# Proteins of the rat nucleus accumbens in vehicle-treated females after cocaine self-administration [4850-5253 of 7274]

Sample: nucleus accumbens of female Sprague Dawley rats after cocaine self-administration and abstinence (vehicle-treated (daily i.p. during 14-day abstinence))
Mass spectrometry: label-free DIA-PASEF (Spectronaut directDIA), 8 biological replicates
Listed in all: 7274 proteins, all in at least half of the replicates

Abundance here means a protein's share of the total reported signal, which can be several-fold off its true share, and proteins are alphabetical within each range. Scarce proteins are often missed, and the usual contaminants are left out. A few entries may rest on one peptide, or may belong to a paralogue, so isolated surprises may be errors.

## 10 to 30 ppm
AABR07054232.1 Cystatin domain-containing protein
Abhd4 Abhydrolase domain containing 4, N-acyl phospholipase B
Abi3 ABI family, member 3
Ablim3 Actin binding LIM protein family, member 3
Acp2 Lysosomal acid phosphatase
Acy3 N-acyl-aromatic-L-amino acid amidohydrolase (carboxylate-forming)
Adam9 ADAM metallopeptidase domain 9
Adipoq Adiponectin, C1Q and collagen domain containing
Afm Afamin
Ago3 Protein argonaute-3
Aif1 Allograft inflammatory factor 1
Akap9 A-kinase anchoring protein 9
Amigo1 Amphoterin-induced protein 1
Anapc2 Anaphase-promoting complex subunit 2
Ankle2 Ankyrin repeat and LEM domain-containing protein 2
Apbb1 Amyloid beta precursor protein binding family B member 1
Arhgap5 Rho GTPase activating protein 5
Arhgef1 Rho guanine nucleotide exchange factor 1
Arrb2 Beta-arrestin-2
As3mt Arsenite methyltransferase
Ascc3 Activating signal cointegrator 1 complex subunit 3
Ate1 Arginyl-tRNA--protein transferase 1
Aven Apoptosis and caspase activation inhibitor
B4galnt1 Beta-1,4 N-acetylgalactosaminyltransferase 1
Babam2 BRISC and BRCA1-A complex member 2
Bag1 BAG family molecular chaperone regulator 1
Bag3 BAG cochaperone 3
Baiap3 BAI1-associated protein 3
Bbs2 BBSome complex member BBS2
Bcap29 B-cell receptor-associated protein
Bmpr1a Bone morphogenetic protein receptor type-1A
C1qa Complement C1q subcomponent subunit A
C9 Complement component C9
Cacng4 Voltage-dependent calcium channel gamma-4 subunit
Cbln4 Cerebellin 4 precursor
Ccdc9 InaF-motif containing 1
Ccm2 CCM2 scaffold protein
Cdc23 Cell division cycle 23
Cdc26 Anaphase-promoting complex subunit CDC26
Cdh9 Cadherin 9
Cdk16 Cyclin-dependent kinase 16
Cdkn1b Cyclin-dependent kinase inhibitor 1B
Celf1 CUGBP Elav-like family member 1
Celf4 CUGBP Elav-like family member 4
Cfap36 Cilia- and flagella-associated protein 36
Cfb Complement factor B
Cfi Complement factor I
Chek1 Serine/threonine-protein kinase Chk1
Chn2 Chimaerin
Chrm4 Muscarinic acetylcholine receptor M4
Chtopl1 Chromatin target of PRMT1-like 1
Cib1 Calcium and integrin-binding protein 1
Cic Capicua transcriptional repressor
Ckm Creatine kinase M-type
Cldn12 Claudin 12
Clec2l C-type lectin domain family 2 member L
Cnot2 CCR4-NOT transcription complex, subunit 2
Cnot9 CCR4-NOT transcription complex subunit 9
Cog4 Conserved oligomeric Golgi complex subunit 4
Col18a1 Collagen type XVIII alpha 1 chain
Commd5 COMM domain-containing protein 5
Commd8 COMM domain containing 8
Cpsf3 Cleavage and polyadenylation specific factor 3
Crlf3 Cytokine receptor-like factor 3
Crp C-reactive protein
Csnk1g2 Casein kinase I isoform gamma-2
Ctnna3 Catenin alpha 3
Ctsf Cathepsin F
Ctsh Pro-cathepsin H
Cwc15 Spliceosome-associated protein CWC15 homolog
Cwc27 Spliceosome-associated protein CWC27 homolog
Cyp2d4 Cytochrome P450 2D4
Dbh Dopamine beta-hydroxylase
Dcaf8 DDB1- and CUL4-associated factor 8
Dcun1d3 DCN1-like protein 3
Dennd6b DENN domain containing 6B
Dgkd Diacylglycerol kinase
Dnaaf5 Dynein, axonemal, assembly factor 5
Dnajb5 DnaJ heat shock protein family (Hsp40) member B5
Dpcd Protein DPCD
Dph6 Diphthine--ammonia ligase
Dr1 Protein Dr1
Drd1 D(1A) dopamine receptor
Dzank1 Double zinc ribbon and ankyrin repeat-containing protein 1
Edc4 Enhancer of mRNA-decapping protein 4
Ehd2 EH domain-containing protein 2
Eif2b2 Translation initiation factor eIF2B subunit beta
Emc7 Endoplasmic reticulum membrane protein complex subunit 7
Enpep Glutamyl aminopeptidase
Enpp2 Autotaxin
ENSRNOG00000063185 Zinc finger protein 431 like 14
ENSRNOG00000066746 Glyceraldehyde-3-phosphate dehydrogenase
ENSRNOG00000066755 Heterogeneous nuclear ribonucleoprotein F
Epb41l4b Erythrocyte membrane protein band 4.1 like 4B
Ercc4 ERCC excision repair 4, endonuclease catalytic subunit
Evi2a Ecotropic viral integration site 2A
Exosc2 Exosome component 2
Exosc7 Ribosomal RNA-processing protein 42
Exosc8 Ribosomal RNA-processing protein 43
Faah Fatty-acid amide hydrolase 1
Fam151b Family with sequence similarity 151, member B
Fam219a Family with sequence similarity 219, member A
Far1 Fatty acyl-CoA reductase
Farp2 FERM, ARH/RhoGEF and pleckstrin domain protein 2
Fastkd2 FAST kinase domain-containing protein 2, mitochondrial
Fbxl17l1 Similar to RIKEN cDNA B630019K06
Fetub Fetuin-B
Fgf1 Fibroblast growth factor 1
Fmc1 Protein FMC1 homolog
Fnta Protein farnesyltransferase/geranylgeranyltransferase type-1 subunit alpha
Ftl1 Ferritin light chain 1
Fv1 Friend virus susceptibility 1
Fxyd6 FXYD domain-containing ion transport regulator
Galc Galactocerebrosidase
Galnt1 Polypeptide N-acetylgalactosaminyltransferase 1
Galt Galactose-1-phosphate uridylyltransferase
Ganc Glucosidase, alpha
Gapdh-ps1 glyceraldehyde-3-phosphate dehydrogenase (phosphorylating)
Gar1 H/ACA ribonucleoprotein complex subunit 1
Garem1 GRB2 associated regulator of MAPK1 subtype 1
Garnl3 GTPase activating Rap/RanGAP domain-like 3
Gbp2 Guanylate-binding protein 2
Gc Vitamin D-binding protein
Gch1 GTP cyclohydrolase 1
Gdpd5 Glycerophosphodiester phosphodiesterase domain containing 5
Ggt1 Glutathione hydrolase 1 proenzyme
Gid8 GID complex subunit 8 homolog
Glipr2 GLI pathogenesis-related 2
Gmppa Mannose-1-phosphate guanylyltransferase regulatory subunit alpha
Golga2 Golgin subfamily A member 2
Golph3 Golgi phosphoprotein 3
Gorasp1 Golgi reassembly-stacking protein 1
Gpld1 Phosphatidylinositol-glycan-specific phospholipase D
Gpr101 G protein-coupled receptor 101
Gramd4 GRAM domain containing 4
Grb10 Growth factor receptor-bound protein 10
Grin3b Glutamate receptor
Grip1 Glutamate receptor interacting protein 1
Gstm4 Glutathione S-transferase Mu 4
Gstm6 Glutathione S-transferase
Hgf Hepatocyte growth factor
Hmgcs2 Hydroxymethylglutaryl-CoA synthase, mitochondrial
Homer3 Homer protein homolog 3
Hs2st1 Heparan sulfate 2-O-sulfotransferase 1
Hspa14 Heat shock 70 kDa protein 14
Hspa1l Heat shock 70 kDa protein 1-like
Htatip2 Protein HTATIP2
Htr1b 5-hydroxytryptamine receptor 1B
Ift122 Intraflagellar transport protein 122 homolog
Ift46 Intraflagellar transport protein 46 homolog
Igh-1a Ig gamma-2B chain C region
Igsf1 Immunoglobulin superfamily, member 1
Igsf9b Protein turtle homolog B
Inpp4a phosphatidylinositol-3,4-bisphosphate 4-phosphatase
Ipo13 Importin-13
Iqcb1 IQ motif containing B1
Iqgap1 IQ motif containing GTPase activating protein 1
Itgam Integrin subunit alpha M
Itih1 Inter-alpha-trypsin inhibitor heavy chain H1
Itih2 Inter-alpha-trypsin inhibitor heavy chain 2
Jakmip3 Janus kinase and microtubule interacting protein 3
Jpt1 Jupiter microtubule associated homolog 1
Jpt2 Jupiter microtubule associated homolog 2
Kazn Kazrin
Kbtbd2 Kelch repeat and BTB domain containing 2
Kcmf1 E3 ubiquitin-protein ligase KCMF1
Kcnc3 Voltage-gated potassium channel KCNC3
Kcnip4 Kv channel-interacting protein 4
Kcnj16 Inward rectifier potassium channel 16
Kcnj2 Inward rectifier potassium channel 2
Kcnq3 Potassium voltage-gated channel subfamily KQT member 3
Khk Ketohexokinase
Kiaa0930 Similar to CG9646-PA
Kiaa1549 Similar to KIAA1549 protein
Kirrel3 Kirre like nephrin family adhesion molecule 3
Krt8 Keratin, type II cytoskeletal 8
Ksr2 Kinase suppressor of ras 2
Lama1 Laminin subunit alpha 1
Large1 LARGE xylosyl- and glucuronyltransferase 1
Larp4b La ribonucleoprotein 4B
Ldhd D-lactate dehydrogenase (cytochrome)
Lgals8 Galectin-8
Lingo2 Leucine rich repeat and Ig domain containing 2
Lipt1 Lipoyltransferase 1
Lman1 Lectin, mannose-binding, 1
Lmtk2 Lemur tyrosine kinase 2
LOC102555377 Zinc finger protein 182-like
Lrrc8d Volume-regulated anion channel subunit LRRC8D
Lrsam1 Leucine rich repeat and sterile alpha motif containing 1
Lsm14a LSM14A mRNA processing body assembly factor
Luzp2 Leucine zipper protein 2
Lyn Tyrosine-protein kinase Lyn
Maged1 Melanoma-associated antigen D1
Magi3 Membrane-associated guanylate kinase, WW and PDZ domain-containing protein 3
Map4k2 Mitogen-activated protein kinase kinase kinase kinase
Map4k5 Mitogen-activated protein kinase kinase kinase kinase
Mapk8 Stress-activated protein kinase JNK
Marchf5 E3 ubiquitin-protein ligase MARCHF5
Matk Megakaryocyte-associated tyrosine-protein kinase
Mcee Methylmalonyl CoA epimerase
Mef2d Myocyte-specific enhancer factor 2D
Metap1 Methionine aminopeptidase
Miga2 Mitoguardin 2
Mios Meiosis regulator for oocyte development
Mkln1 Muskelin
Mkrn1 RING-type E3 ubiquitin transferase
Mme Neprilysin
Mob1a MOB kinase activator 1A
Mrpl10 Large ribosomal subunit protein uL10m
Mrpl15 Large ribosomal subunit protein uL15m
Mrpl17 Large ribosomal subunit protein bL17m
Mrpl18 Mitochondrial ribosomal protein L18
Mrpl54 Large ribosomal subunit protein mL54
Mrps10 Small ribosomal subunit protein uS10m
Mrps18a Mitochondrial ribosomal protein S18A
Mrps6 Small ribosomal subunit protein bS6m
Myl6bl1 Myosin light chain 6B
Mzt2b Mitotic spindle organizing protein 2B
Naa38 N(alpha)-acetyltransferase 38, NatC auxiliary subunit
Naa50 N-alpha-acetyltransferase 50
Nab2 Ngfi-A binding protein 2
Nck2 Cytoplasmic protein
Nckap1l NCK associated protein 1 like
Nell2 Protein kinase C-binding protein NELL2
Neto1 Neuropilin and tolloid like 1
Nfxl1 Nuclear transcription factor, X-box binding-like 1
Nhlrc2 NHL repeat containing 2
Nhp2 H/ACA ribonucleoprotein complex subunit 2
Nol6 Nucleolar protein 6
Npr1 Atrial natriuretic peptide receptor 1
Nsdhl Sterol-4-alpha-carboxylate 3-dehydrogenase, decarboxylating
Nt5c1a 5'-nucleotidase, cytosolic IA
Nt5c3b 7-methylguanosine phosphate-specific 5'-nucleotidase
Ntn1 Netrin-1
Ntng2 Netrin G2
Nub1 Negative regulator of ubiquitin-like proteins 1
Nudt16 U8 snoRNA-decapping enzyme
Nudt8 Nudix hydrolase 8
Nup155 Nuclear pore complex protein Nup155
Nup43 LOC683983 protein
Nup58 Nucleoporin p58/p45
Ogfrl1 Opioid growth factor receptor-like protein 1
Or14c43 Olfactory receptor family 14 subfamily C member 43
Osbpl10 Oxysterol-binding protein
Osbpl2 Oxysterol-binding protein
Osbpl6 Oxysterol-binding protein
Osgepl1 tRNA N6-adenosine threonylcarbamoyltransferase, mitochondrial
Otud4 ubiquitinyl hydrolase 1
Oxnad1 Oxidoreductase NAD-binding domain-containing protein 1
P4ha1 Prolyl 4-hydroxylase subunit alpha-1
Pabpn1 Poly(A) binding protein, nuclear 1
Pakap A-kinase anchoring protein 2
Pard3 Partitioning defective 3 homolog
Parp1 Poly [ADP-ribose] polymerase 1
Pcbp3 Poly(rC) binding protein 3
Pcsk1 Neuroendocrine convertase 1
Pcyt1b Choline-phosphate cytidylyltransferase B
Pdcl Phosducin-like protein
Pdk4 [Pyruvate dehydrogenase (acetyl-transferring)] kinase isozyme 4, mitochondrial
Pdxdc1 Pyridoxal-dependent decarboxylase domain-containing protein 1
Pdxkl1 Pyridoxal kinase
Pelp1 Proline-, glutamic acid- and leucine-rich protein 1
Phf5a PHD finger-like domain-containing protein 5A
Phkb Phosphorylase b kinase regulatory subunit
Phldb1 Pleckstrin homology-like domain, family B, member 1
Phlpp1 PH domain leucine-rich repeat protein phosphatase 1
Pigs GPI-anchor transamidase component PIGS
Pik3ip1 Phosphoinositide-3-kinase-interacting protein 1
Pla2g6 85/88 kDa calcium-independent phospholipase A2
Plekha6 Pleckstrin homology domain containing A6
Plrg1 Pleiotropic regulator 1
Pmch Pro-MCH
Pnkd PNKD metallo-beta-lactamase domain containing
Pnma2 PNMA family member 2
Pnma8b PNMA family member 8B
Pogz Pogo transposable element derived with ZNF domain
Pon1 Serum paraoxonase/arylesterase 1
Ppcdc Phosphopantothenoylcysteine decarboxylase
Ppfibp1 PPFIA binding protein 1
Ppm1l protein-serine/threonine phosphatase
Pqbp1 Polyglutamine-binding protein 1
Prpf3 U4/U6 small nuclear ribonucleoprotein Prp3
Prpf38a Pre-mRNA-splicing factor 38A
Psmg2 Proteasome assembly chaperone 2
Ptbp1 Polypyrimidine tract-binding protein 1
Ptn Pleiotrophin
Ptp4a1 Protein tyrosine phosphatase type IVA 1
Ptpn4 Tyrosine-protein phosphatase non-receptor type
Ptprt protein-tyrosine-phosphatase
Qng1 Queuosine 5'-phosphate N-glycosylase/hydrolase
Qpct Glutaminyl-peptide cyclotransferase
Qtrt2 Queuine tRNA-ribosyltransferase accessory subunit 2
R3hdm1 R3H domain containing 1
Rab34 Ras-related protein Rab-34
Rabgef1 RAB guanine nucleotide exchange factor 1
Rad23a UV excision repair protein RAD23
Ralbp1 RalA binding protein 1
Rapgef3 Rap guanine nucleotide exchange factor 3
Rasa2 Ras GTPase-activating protein 2
Rbm3 RNA-binding protein 3
Rbm45 RNA-binding protein 45
Rbms1 RNA binding motif, single stranded interacting protein 1
Rcbtb2 RCC1 and BTB domain-containing protein 2
Rell2 RELT-like protein 2
Reln Reelin
Retreg3 Fam134c protein
Retsat All-trans-retinol 13,14-reductase
Rgs10 Regulator of G-protein signaling 10
Rgs20 Regulator of G-protein signaling 20
Rlc-a Myosin regulatory light chain RLC-A
Rnf146 E3 ubiquitin-protein ligase RNF146
Rnpepl1 Arginyl aminopeptidase like 1
Scaper S-phase cyclin A-associated protein in the ER
Sdf2l1 Stromal cell-derived factor 2-like 1
Sec11a Signal peptidase complex catalytic subunit SEC11
Sec11c Signal peptidase complex catalytic subunit SEC11C
Sec63 SEC63 homolog, protein translocation regulator
Serac1 Protein SERAC1
Sf3b6 Splicing factor 3B, subunit 6
Shoc2 Leucine-rich repeat protein SHOC-2
Slc20a1 Sodium-dependent phosphate transporter 1
Slc24a3 Sodium/potassium/calcium exchanger 3
Slc25a19 Mitochondrial thiamine pyrophosphate carrier
Slc35b4 Solute carrier family 35 member B4
Slc5a6 Sodium-dependent multivitamin transporter
Slc8a3 Sodium/calcium exchanger 3
Smarcd1 SWI/SNF related, matrix associated, actin dependent regulator of chromatin, subfamily d, member 1
Smarcd3 SWI/SNF related, matrix associated, actin dependent regulator of chromatin, subfamily d, member 3
Smcr8 SMCR8-C9orf72 complex subunit
Smg6 Telomerase-binding protein EST1A
Smim8 Small integral membrane protein 8
Smndc1 Survival of motor neuron-related-splicing factor 30
Sparcl1 SPARC-like protein 1
Spata2 Spermatogenesis-associated protein 2
Spg21 Maspardin
Sphkap A-kinase anchor protein SPHKAP
Sptlc2 Serine palmitoyltransferase 2
Srek1 Splicing regulatory glutamic acid and lysine rich protein 1
Srpra SRP receptor subunit alpha
Ssh2 Slingshot protein phosphatase 2
Ssu72 RNA polymerase II subunit A C-terminal domain phosphatase SSU72
Stard3nl STARD3 N-terminal like
Stat3 Signal transducer and activator of transcription 3
Stn1 CST complex subunit STN1
Strada STE20-related kinase adapter protein alpha
Sugp1 SURP and G-patch domain-containing protein 1
Syt9 Synaptotagmin-9
Sytl5 Synaptotagmin-like protein 5
Szt2 SZT2 subunit of KICSTOR complex
Tatdn1 Deoxyribonuclease TATDN1
Tbc1d10a TBC1 domain family, member 10a
Tbc1d22a TBC1 domain family, member 22a
Tbc1d7 TBC1 domain family member 7
Tbc1d9b TBC1 domain family member 9B
Tbl1xr1 TBL1X/Y related 1
Tbl2 Transducin (beta)-like 2
Tbp TATA-box-binding protein
Tbpl1 TATA box-binding protein-like 1
Thbs1 Thrombospondin 1
Tkfc Triokinase/FMN cyclase
Tm9sf4 Transmembrane 9 superfamily member 4
Tmbim6 Bax inhibitor 1
Tmed2 Transmembrane emp24 domain-containing protein 2
Tmem100 Transmembrane protein 100
Tmem115 Transmembrane protein 115
Tmem121b Transmembrane protein 121B
Tmem175 Endosomal/lysosomal proton channel TMEM175
Tmem178b Transmembrane protein 178B
Tmem256 Transmembrane protein 256
Tmem63c Osmosensitive cation channel TMEM63C
Tmem69 Transmembrane protein 69
Tp53rka non-specific serine/threonine protein kinase
Tpbg Trophoblast glycoprotein
Tpp1 Tripeptidyl peptidase 1
Tprkb Tp53rk binding protein
Trappc13 Trafficking protein particle complex subunit 13
Trip12 E3 ubiquitin-protein ligase TRIP12
Tuba8 Tubulin alpha-8 chain
Tubg2 Tubulin gamma chain
Tymp Thymidine phosphorylase
U2surp U2 snRNP-associated SURP domain containing
Ube2q1 Ubiquitin conjugating enzyme E2 Q1
Ubr2 E3 ubiquitin-protein ligase
Ubr3 E3 ubiquitin-protein ligase
Ugt8 2-hydroxyacylsphingosine 1-beta-galactosyltransferase
Unc45a Protein unc-45 homolog A
Uqcc1 Ubiquinol-cytochrome c reductase complex assembly factor 1
Uqcc4 Ubiquinol-cytochrome c reductase complex assembly factor 4
Urod Uroporphyrinogen decarboxylase
Vkorc1 Vitamin K epoxide reductase complex subunit 1
Vps26c VPS26 endosomal protein sorting factor C
Vps37b VPS37B subunit of ESCRT-I
Vps8 VPS8 subunit of CORVET complex
Wasl Actin nucleation-promoting factor WASL
Wdr45b WD repeat domain phosphoinositide-interacting protein 3
Wwp2 E3 ubiquitin-protein ligase
Xpr1 Solute carrier family 53 member 1
Ythdf2 YTH domain-containing family protein
Yy1 YY1 transcription factor
Zfp330 Zinc finger protein 330
Zfp37 Zinc finger protein 37
Zfp638 Zinc finger protein 638
Zfyve28 Zinc finger FYVE-type containing 28
Zmym3 Zinc finger MYM-type containing 3